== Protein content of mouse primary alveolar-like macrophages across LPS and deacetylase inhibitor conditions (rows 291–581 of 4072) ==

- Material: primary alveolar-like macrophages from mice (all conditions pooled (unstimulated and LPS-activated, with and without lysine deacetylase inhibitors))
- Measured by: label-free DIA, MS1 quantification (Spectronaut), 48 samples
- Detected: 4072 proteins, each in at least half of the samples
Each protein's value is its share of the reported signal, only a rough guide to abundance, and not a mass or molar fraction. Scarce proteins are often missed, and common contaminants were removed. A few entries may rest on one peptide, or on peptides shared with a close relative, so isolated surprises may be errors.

gene name	share (%)	found in
Cmpk2	0.062	48/48
Fubp1	0.062	48/48
Dstn	0.061	48/48
Ppp2r1a	0.061	48/48
Fkbp4	0.061	48/48
Psme1	0.061	48/48
Gmfg	0.06	48/48
Arpc1b	0.06	48/48
Gstm1	0.059	48/48
Fli1	0.059	48/48
Aco2	0.059	48/48
Idh3a	0.059	48/48
Hebp1	0.059	48/48
Lima1	0.058	48/48
Ifi211	0.058	48/48
Anxa3	0.058	48/48
Srsf4	0.057	48/48
Rbbp4	0.057	48/48
Rps6	0.056	48/48
Nampt	0.056	48/48
Stau1	0.056	48/48
Cox6a1	0.055	48/48
Atp5pb	0.055	48/48
Rhog	0.055	48/48
Rnh1	0.055	48/48
Cox4i1	0.055	48/48
Got2	0.055	48/48
Psmb6	0.055	48/48
Scp2	0.055	48/48
Picalm	0.055	48/48
Prdx6	0.054	48/48
Acly	0.054	48/48
Arpc4	0.054	48/48
Cybb	0.054	48/48
H2-K1	0.054	48/48
Pebp1	0.053	48/48
Elavl1	0.053	48/48
Psmc2	0.053	48/48
Slc25a5	0.053	48/48
Lrpap1	0.053	48/48
Chmp4b	0.053	48/48
Psma6	0.053	48/48
Etf1	0.053	48/48
H1-1	0.053	48/48
Cbx3	0.052	48/48
Rps8	0.052	48/48
Erp44	0.052	48/48
Ddost	0.052	48/48
Pcnp	0.052	48/48
Cdv3	0.052	48/48
Rap1b	0.052	48/48
Eef1a2	0.051	48/48
Cyb5a	0.051	48/48
Rac2	0.051	48/48
Pacsin2	0.051	48/48
Stom	0.051	48/48
Tcp1	0.05	48/48
Copa	0.05	48/48
Atp1a1	0.05	48/48
Psma7	0.05	48/48
Dbnl	0.05	48/48
Gns	0.05	48/48
Tpd52	0.049	48/48
Tpm4	0.049	48/48
Pfdn6	0.049	48/48
Wasf2	0.049	48/48
Cd44	0.049	48/48
Arpp19	0.049	48/48
Rpl11	0.048	48/48
Cstf2	0.048	48/48
Vars1	0.048	48/48
Hsp90aa1	0.048	48/48
Srm	0.048	48/48
Psat1	0.048	48/48
Ipo5	0.048	48/48
Atg7	0.048	48/48
Mcm3	0.047	48/48
Psmd4	0.047	48/48
Myg1	0.047	48/48
Pdia6	0.047	48/48
Tpp1	0.047	48/48
Coro1b	0.047	48/48
Sh3gl1	0.046	48/48
Vasp	0.046	48/48
Txndc12	0.046	48/48
Gnb1	0.046	48/48
Psma4	0.046	48/48
Atic	0.046	48/48
Nsf	0.045	48/48
Gltp	0.045	48/48
Rars1	0.045	48/48
Rps5	0.045	48/48
Ccl9	0.045	48/48
Vat1	0.045	48/48
Actn1	0.045	48/48
Psmb10	0.045	48/48
Ctsz	0.045	48/48
Rpl38	0.045	48/48
Cd68	0.045	48/48
Snx2	0.044	48/48
Prkcd	0.044	48/48
Cmpk1	0.044	48/48
Anp32b	0.044	48/48
Dync1i2	0.044	48/48
Rpl36	0.044	48/48
Tpd52l2	0.044	48/48
Top2a	0.043	48/48
Pqbp1	0.043	48/48
Dld	0.043	48/48
Lsp1	0.043	48/48
Atp5f1e	0.043	48/48
Myof	0.043	48/48
Eif4h	0.043	48/48
Snx3	0.043	48/48
Rpl9	0.043	48/48
Eif3a	0.043	48/48
Chil3	0.043	48/48
Itgb2	0.042	48/48
Eif3j1/Eif3j2	0.042	48/48
Tufm	0.042	48/48
Pycr3	0.042	48/48
Ppp1r18	0.042	48/48
Actr1a	0.042	48/48
Syk	0.042	48/48
Rpl19	0.042	48/48
Rps28	0.042	48/48
Arpc2	0.042	48/48
Fkbp1a	0.042	48/48
Nherf1	0.042	48/48
Sec24a	0.041	48/48
Ube2d3	0.041	48/48
Usp14	0.041	48/48
Gmfb	0.041	48/48
Eif4g1	0.041	48/48
Psmd11	0.041	48/48
Gda	0.041	48/48
Anxa6	0.041	48/48
Atp5me	0.041	48/48
Tom1l2	0.041	48/48
Hars1	0.04	48/48
Rpl28	0.04	48/48
Rpl18a	0.04	48/48
Shtn1	0.04	48/48
Septin7	0.04	48/48
Rps10	0.04	48/48
Ogdh	0.039	48/48
Ywhae	0.039	48/48
Mocs3	0.039	48/48
Cast	0.039	48/48
Raly	0.039	48/48
Acat1	0.039	48/48
Prkar1a	0.039	48/48
Mapre1	0.039	48/48
Sh3bgrl3	0.039	48/48
Pc	0.039	48/48
Hdgf	0.039	48/48
Tardbp	0.038	48/48
Rps17	0.038	48/48
Cox6b1	0.038	48/48
Pdha1	0.038	48/48
Fbl	0.038	48/48
Aldh1a7/Aldh1a1	0.038	48/48
Cs	0.038	48/48
Colgalt1	0.038	48/48
Nudcd2	0.038	48/48
Nap1l4	0.038	48/48
Dctn2	0.038	48/48
Ppid	0.037	48/48
Dnm2	0.037	48/48
Cacybp	0.037	48/48
Uqcrfs1	0.037	48/48
Rab5c	0.037	48/48
Ube2v2	0.037	48/48
Dhx9	0.037	48/48
Pdhb	0.037	48/48
Psma3	0.037	48/48
Arpc3	0.037	48/48
Dlst	0.037	48/48
Ube2i	0.037	48/48
Fmnl1	0.037	48/48
S100a11	0.037	48/48
G6pdx	0.037	48/48
Tcerg1	0.037	48/48
Sqstm1	0.037	48/48
Psmc1	0.037	48/48
Cox6c	0.037	48/48
Ssr1	0.036	48/48
Ddx21	0.036	48/48
Cwc15	0.036	48/48
Aldoc	0.036	48/48
Fen1	0.036	48/48
Ncf2	0.036	48/48
Rab14	0.035	48/48
Sh3glb1	0.035	48/48
Tmpo	0.035	48/48
Sdhb	0.035	48/48
Top1	0.035	48/48
Ugp2	0.035	48/48
Tapbp	0.035	48/48
Ubqln1	0.035	48/48
Cul3	0.035	48/48
Hsdl2	0.035	48/48
Psmd2	0.035	48/48
Rpn1	0.035	48/48
Hyou1	0.035	48/48
Bola2	0.035	48/48
Suclg1	0.034	48/48
Nudt5	0.034	48/48
Nme1	0.034	48/48
Nans	0.034	48/48
Psma2	0.034	48/48
Rbbp7	0.034	48/48
Atp6v1e1	0.034	48/48
Grb2	0.034	48/48
Sap18	0.034	48/48
Nono	0.034	48/48
Bsg	0.034	48/48
Mcm6	0.034	48/48
Atp5pf	0.033	48/48
Nasp	0.033	48/48
Snrnp70	0.033	48/48
Ddx17	0.033	48/48
Dnaja1	0.033	48/48
Rplp0	0.033	48/48
Pin4	0.033	48/48
Septin11	0.033	48/48
Rbms1	0.033	43/48
Adsl	0.033	48/48
Twf1	0.033	48/48
Pbdc1	0.033	48/48
Sirt2	0.033	48/48
Snx1	0.033	48/48
Ranbp1	0.033	48/48
Tpm2	0.033	48/48
Sh3bgrl	0.033	48/48
Aco1	0.033	48/48
Ifi204	0.032	48/48
Uqcrh	0.032	48/48
Immt	0.032	48/48
Asns	0.032	48/48
Akr1b1	0.032	48/48
Vwa5a	0.032	48/48
Acaa1a	0.032	48/48
Znf706	0.032	48/48
Rps27l	0.032	48/48
Slc3a2	0.032	48/48
Camk2d	0.032	48/48
Grn	0.032	48/48
Eif2a	0.032	48/48
Lgals3bp	0.031	48/48
Atp5f1d	0.031	48/48
Naa50	0.031	48/48
Hdlbp	0.031	48/48
Plin2	0.031	48/48
Tmed5	0.031	48/48
Pak2	0.031	48/48
Ube2m	0.031	48/48
Eif4g2	0.031	48/48
Pck2	0.031	48/48
Tgm2	0.031	48/48
Pcna	0.031	48/48
Itgb1	0.031	48/48
Mthfd2	0.031	48/48
Erh	0.031	48/48
Matr3	0.031	48/48
Ssb	0.031	48/48
Pabpn1	0.031	48/48
Supt4h1a/Supt4h1b	0.031	48/48
Cyb5r3	0.031	48/48
Cct4	0.031	48/48
Rplp2	0.03	48/48
Lman1	0.03	48/48
Rps27a	0.03	48/48
Arfgap3	0.03	48/48
Idh2	0.03	48/48
Eif3c	0.03	48/48
Cyc1	0.03	48/48
Ass1	0.03	48/48
Apex1	0.03	48/48
Sumo1	0.03	48/48
Nars1	0.03	48/48
Puf60	0.03	48/48
Rps23	0.03	48/48
Eif5	0.03	48/48
Txnl1	0.03	48/48
Eprs1	0.03	48/48
Actr3	0.03	48/48
Glipr2	0.029	48/48
Oas3	0.029	48/48
Mki67	0.029	48/48
Phf5a	0.029	48/48